Importin subunit alpha (B4DWX3) in Homo sapiens

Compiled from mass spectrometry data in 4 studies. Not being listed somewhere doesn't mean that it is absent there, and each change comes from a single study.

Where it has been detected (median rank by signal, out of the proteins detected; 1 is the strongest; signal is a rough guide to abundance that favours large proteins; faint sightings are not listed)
craniopharyngioma: #1800 of 5300 (1 study)
coronary artery smooth muscle cells: #1500 of 3600 (2 studies, 1100 to 2000)
hTERT-BJ-5ta fibroblasts: #1200 of 2300 (1 study)